Title: PF3D7_1214800, Uncharacterized protein in Plasmodium falciparum

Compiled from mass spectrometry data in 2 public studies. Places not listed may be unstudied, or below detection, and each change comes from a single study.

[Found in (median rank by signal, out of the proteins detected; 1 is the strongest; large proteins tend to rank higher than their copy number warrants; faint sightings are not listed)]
• stage V gametocytes | rank 850 of 2300 (1 study)
• cultured cells | rank 2600 of 4100 (1 study)

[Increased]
• DPL deletion vs wild type, day 6 [Plasmodium falciparum IGP2 gametocytes in cultured human red blood cells]: 2.2× (n=4)

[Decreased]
• GID2 knockout vs wild type [Plasmodium falciparum parasites in cultured human red blood cells, whole cell lysate]: 3.5× (n=5)